MSMEG_1671, Succinate dehydrogenase hydrophobic membrane anchor protein SdhD in Mycolicibacterium smegmatis

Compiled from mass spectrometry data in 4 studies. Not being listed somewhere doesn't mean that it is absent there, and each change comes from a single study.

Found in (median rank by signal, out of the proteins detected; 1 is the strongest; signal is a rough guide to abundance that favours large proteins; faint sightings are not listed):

- cultured cells  #1500 of 3600 (4 studies, 630 to 2300)

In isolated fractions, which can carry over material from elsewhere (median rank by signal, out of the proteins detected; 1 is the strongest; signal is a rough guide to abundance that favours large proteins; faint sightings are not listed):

- cultured cells, ribosomes  #490 of 3100 (1 study)

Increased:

- heat shock 45 °C for 3 h vs 37 °C, wild type [Mycolicibacterium smegmatis MC2 155 cultures grown in 7H9 medium]: 1.6× (n=3)